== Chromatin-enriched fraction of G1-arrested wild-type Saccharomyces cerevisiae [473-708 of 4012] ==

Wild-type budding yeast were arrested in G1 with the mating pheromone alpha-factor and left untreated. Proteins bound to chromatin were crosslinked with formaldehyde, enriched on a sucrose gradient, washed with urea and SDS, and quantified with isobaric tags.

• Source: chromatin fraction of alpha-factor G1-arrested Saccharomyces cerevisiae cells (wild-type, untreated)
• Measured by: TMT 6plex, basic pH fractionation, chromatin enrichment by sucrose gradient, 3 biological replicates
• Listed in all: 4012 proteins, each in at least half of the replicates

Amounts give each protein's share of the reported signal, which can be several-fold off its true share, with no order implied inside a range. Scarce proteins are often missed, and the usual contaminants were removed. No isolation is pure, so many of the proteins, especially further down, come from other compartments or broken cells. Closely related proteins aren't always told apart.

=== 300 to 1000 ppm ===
• ACF2 Glucan endo-1,3-beta-D-glucosidase 2
• ADE3 C-1-tetrahydrofolate synthase, cytoplasmic
• ADE6 Phosphoribosylformylglycinamidine synthase
• AHA1 Hsp90 co-chaperone AHA1
• AIM9 Altered inheritance of mitochondria protein 9, mitochondrial
• ARC1 tRNA-aminoacylation cofactor ARC1
• ARF1 ADP-ribosylation factor 1
• ARP3 Actin-related protein 3
• ARX1 Probable metalloprotease ARX1
• ASN2 Asparagine synthetase [glutamine-hydrolyzing] 2
• ATP1 ATP synthase subunit alpha, mitochondrial
• BBC1 Myosin tail region-interacting protein MTI1
• BOI1 BEM1-interacting protein 1
• BRE5 UBP3-associated protein BRE5
• BRF1 Transcription factor IIIB 70 kDa subunit
• BRN1 Condensin complex subunit 2
• BRX1 Ribosome biogenesis protein BRX1
• BUD21 U3 small nucleolar RNA-associated protein 16
• CBF2 Centromere DNA-binding protein complex CBF3 subunit A
• CBP3 Protein CBP3, mitochondrial
• CDC25 Cell division control protein 25
• CDC3 Cell division control protein 3
• CDC39 General negative regulator of transcription subunit 1
• CET1 mRNA-capping enzyme subunit beta
• CHS1 Chitin synthase 1
• CHS3 Chitin synthase 3
• CKA2 Casein kinase II subunit alpha'
• CPR6 Peptidyl-prolyl cis-trans isomerase CPR6
• CRZ1 Transcriptional regulator CRZ1
• CWP1 Cell wall protein CWP1
• CYS3 Cystathionine gamma-lyase
• DBP6 ATP-dependent RNA helicase DBP6
• DHH1 ATP-dependent RNA helicase DHH1
• DIM1 Dimethyladenosine transferase
• DIS3 Exosome complex exonuclease DIS3
• DLD3 D-2-hydroxyglutarate--pyruvate transhydrogenase DLD3
• DPM1 Dolichol-phosphate mannosyltransferase
• DST1 Transcription elongation factor S-II
• DUS3 tRNA-dihydrouridine(47) synthase [NAD(P)(+)]
• ECM29 Proteasome component ECM29
• ECM32 Putative ATP-dependent RNA helicase ECM32
• EFB1 Elongation factor 1-beta
• ENA5 Sodium/potassium exporting P-type ATPase 5
• ERG11 Lanosterol 14-alpha demethylase CYP51
• ERG13 Hydroxymethylglutaryl-CoA synthase
• FAA1 Long-chain-fatty-acid--CoA ligase 1
• FAA3 Long-chain-fatty-acid--CoA ligase 3
• FCF2 rRNA-processing protein FCF2
• FRE1 Ferric/cupric reductase transmembrane component 1
• FRS2 Phenylalanine--tRNA ligase alpha subunit
• FUN30 ATP-dependent helicase FUN30
• FUR1 Uracil phosphoribosyltransferase
• FUS1 Nuclear fusion protein FUS1
• FUS2 Nuclear fusion protein FUS2
• FUS3 Mitogen-activated protein kinase FUS3
• gag Major capsid protein
• GAS3 Probable 1,3-beta-glucanosyltransferase GAS3
• GCD6 Translation initiation factor eIF2B subunit epsilon
• GCN20 Protein GCN20
• GLY1 Low specificity L-threonine aldolase
• GPD1 Glycerol-3-phosphate dehydrogenase [NAD(+)] 1
• HIS4 Histidine biosynthesis trifunctional protein
• HOM3 Aspartokinase
• HPR1 THO complex subunit HPR1
• HRP1 Nuclear polyadenylated RNA-binding protein 4
• HSP42 Heat shock protein 42
• HSP82 ATP-dependent molecular chaperone HSP82
• HTZ1 Histone H2A.Z
• HXT1 Low-affinity glucose transporter HXT1
• HXT3 Low-affinity glucose transporter HXT3
• HYP2 Eukaryotic translation initiation factor 5A-1
• IES2 Ino eighty subunit 2
• IES6 Chromatin-remodeling complex subunit IES6
• IKI3 Elongator complex protein 1
• ILV1 Threonine dehydratase, mitochondrial
• ILV5 Ketol-acid reductoisomerase, mitochondrial
• IMD4 Inosine-5'-monophosphate dehydrogenase 4
• INP52 Polyphosphatidylinositol phosphatase INP52
• KGD1 2-oxoglutarate dehydrogenase, mitochondrial
• KTR3 Probable mannosyltransferase KTR3
• LEU1 3-isopropylmalate dehydratase
• LSP1 Sphingolipid long chain base-responsive protein LSP1
• MAP1 Methionine aminopeptidase 1
• MCM5 Minichromosome maintenance protein 5
• MDH3 Malate dehydrogenase, peroxisomal
• MDM20 N-terminal acetyltransferase B complex subunit MDM20
• MNN9 Mannan polymerase complexes subunit MNN9
• MRC1 Mediator of replication checkpoint protein 1
• MRPL3 Large ribosomal subunit protein mL44
• MRT4 Ribosome assembly factor MRT4
• MSH2 DNA mismatch repair protein MSH2
• MSH6 DNA mismatch repair protein MSH6
• MSN4 Zinc finger protein MSN4
• MYO4 Myosin-4
• NAB2 Nuclear polyadenylated RNA-binding protein NAB2
• NAP1 Nucleosome assembly protein
• NDE1 External NADH-ubiquinone oxidoreductase 1, mitochondrial
• NFS1 Cysteine desulfurase, mitochondrial
• NHP6A Non-histone chromosomal protein 6A
• NOC4 Nucleolar complex protein 4
• NOP53 Ribosome biogenesis protein NOP53
• NOP6 Nucleolar protein 6
• NOP8 60S ribosome subunit biogenesis protein NOP8
• NPT1 Nicotinate phosphoribosyltransferase
• NUM1 Nuclear migration protein NUM1
• NUP133 Nucleoporin NUP133
• NUP192 Nucleoporin NUP192
• NUP49 Nucleoporin NUP49/NSP49
• NUP53 Nucleoporin NUP53
• NUP57 Nucleoporin NUP57
• NUP82 Nucleoporin NUP82
• OSH3 Oxysterol-binding protein homolog 3
• OSH6 Oxysterol-binding protein homolog 6
• PBP1 PAB1-binding protein 1
• PDA1 Pyruvate dehydrogenase E1 component subunit alpha, mitochondrial
• PDR1 Transcription factor PDR1
• PHB2 Prohibitin-2
• PKC1 Protein kinase C-like 1
• POL5 rDNA transcriptional regulator POL5
• POM34 Nucleoporin POM34
• PRO2 Gamma-glutamyl phosphate reductase
• PRP8 Pre-mRNA-splicing factor 8
• PSP2 Protein PSP2
• PUF3 mRNA-binding protein PUF3
• PYC2 Pyruvate carboxylase 2
• QCR2 Cytochrome b-c1 complex subunit 2, mitochondrial
• RAD2 DNA repair protein RAD2
• RAS2 Ras-like protein 2
• RBG1 Ribosome-interacting GTPase 1
• RCO1 Transcriptional regulatory protein RCO1
• REB1 DNA-binding protein REB1
• RGC1 Regulator of the glycerol channel 1
• RIX7 Ribosome biogenesis ATPase RIX7
• RNA1 Ran GTPase-activating protein 1
• RNR2 Ribonucleoside-diphosphate reductase small chain 1
• RPA12 DNA-directed RNA polymerase I subunit RPA12
• RPB10 DNA-directed RNA polymerases I, II, and III subunit RPABC5
• RPB3 DNA-directed RNA polymerase II subunit RPB3
• RPC31 DNA-directed RNA polymerase III subunit RPC7
• RPC37 DNA-directed RNA polymerase III subunit RPC5
• RPL36A Large ribosomal subunit protein eL36A
• RPL37B Large ribosomal subunit protein eL37B
• RPL6B Large ribosomal subunit protein eL6B
• RPL8A Large ribosomal subunit protein eL8A
• RPN1 26S proteasome regulatory subunit RPN1
• RPN3 26S proteasome regulatory subunit RPN3
• RPO26 DNA-directed RNA polymerases I, II, and III subunit RPABC2
• RPS1A Small ribosomal subunit protein eS1A
• RPS21B Small ribosomal subunit protein eS21B
• RPS22A Small ribosomal subunit protein uS8A
• RPS27A Small ribosomal subunit protein eS27A
• RQC2 Ribosome quality control complex subunit 2
• RRB1 Ribosome assembly protein RRB1
• RRM3 ATP-dependent DNA helicase RRM3
• RRN6 RNA polymerase I-specific transcription initiation factor RRN6
• RRP1 Ribosomal RNA-processing protein 1
• RRP3 ATP-dependent rRNA helicase RRP3
• RRP6 Exosome complex exonuclease RRP6
• RRT14 Regulator of rDNA transcription protein 14
• RSA3 Ribosome assembly protein 3
• RSC9 Chromatin structure-remodeling complex subunit RSC9
• RSM23 Small ribosomal subunit protein mS29
• RSN1 Uncharacterized protein RSN1
• RSP5 E3 ubiquitin-protein ligase RSP5
• RTF1 RNA polymerase-associated protein RTF1
• RTS1 Serine/threonine-protein phosphatase 2A 56 kDa regulatory subunit delta isoform
• RVS161 Reduced viability upon starvation protein 161
• SBH1 Protein transport protein SBH1
• SCH9 Serine/threonine-protein kinase SCH9
• SDA1 Protein SDA1
• SEC14 SEC14 cytosolic factor
• SEC21 Coatomer subunit gamma
• SEC24 Protein transport protein SEC24
• SEC26 Coatomer subunit beta
• SEC3 Exocyst complex component SEC3
• SEC53 Phosphomannomutase
• SEC62 Translocation protein SEC62
• SEC63 Protein translocation protein SEC63
• SEG1 Eisosome protein SEG1
• SFB3 SED5-binding protein 3
• SFH1 Chromatin structure-remodeling complex subunit SFH1
• SHM2 Serine hydroxymethyltransferase, cytosolic
• SIR4 Regulatory protein SIR4
• SKI3 Superkiller protein 3
• SKT5 Chitin synthase regulator SKT5
• SLH1 RQC trigger complex helicase SLH1
• SLM1 Phosphatidylinositol 4,5-bisphosphate-binding protein SLM1
• SOD2 Superoxide dismutase [Mn], mitochondrial
• SPC42 Spindle pole body component SPC42
• SPE3 Spermidine synthase SPE3
• SPN1 Transcription factor SPN1
• SPT7 SAGA complex subunit SPT7
• SRP54 Signal recognition particle subunit SRP54
• SSA1 Heat shock protein SSA1
• SSF1 Ribosome biogenesis protein SSF1
• SSL1 General transcription and DNA repair factor IIH subunit SSL1
• STE12 Protein STE12
• STI1 Heat shock protein STI1
• STO1 Nuclear cap-binding protein complex subunit 1
• STT4 Phosphatidylinositol 4-kinase STT4
• SUI3 Eukaryotic translation initiation factor 2 subunit beta
• SWC3 SWR1-complex protein 3
• TAF14 Transcription initiation factor TFIID subunit 14
• TAF8 Transcription initiation factor TFIID subunit 8
• TFB2 General transcription and DNA repair factor IIH subunit TFB2
• TFC1 Transcription factor tau 95 kDa subunit
• THO2 THO complex subunit 2
• THR4 Threonine synthase
• TMA23 Protein TMA23
• TMA64 Translation machinery-associated protein 64
• TOF2 Topoisomerase 1-associated factor 2
• TOM1 E3 ubiquitin-protein ligase TOM1
• TPS2 Trehalose-phosphatase
• TRM3 tRNA (guanosine(18)-2'-O)-methyltransferase
• TRP2 Anthranilate synthase component 1
• TRP3 Multifunctional tryptophan biosynthesis protein
• TUF1 Elongation factor Tu, mitochondrial
• TY1B-ER1 Transposon Ty1-ER1 Gag-Pol polyprotein
• TY1B-H Transposon Ty1-H Gag-Pol polyprotein
• TYS1 Tyrosine--tRNA ligase, cytoplasmic
• UBP10 Ubiquitin carboxyl-terminal hydrolase 10
• ULS1 ATP-dependent helicase ULS1
• UPF3 Nonsense-mediated mRNA decay protein 3
• UTP23 rRNA-processing protein UTP23
• UTP25 U3 small nucleolar RNA-associated protein 25
• VMA13 V-type proton ATPase subunit H
• VTC2 Vacuolar transporter chaperone complex subunit 2
• VTC4 Vacuolar transporter chaperone complex subunit 4
• WRS1 Tryptophan--tRNA ligase, cytoplasmic
• WTM1 Transcriptional modulator WTM1
• YCF1 Metal resistance protein YCF1
• YCR087C-A UPF0743 protein YCR087C-A
• YGR054W Eukaryotic translation initiation factor 2A
• YHM2 Citrate/oxoglutarate carrier protein
• YLR419W Putative ATP-dependent RNA helicase YLR419W
• YSP2 Membrane-anchored lipid-binding protein YSP2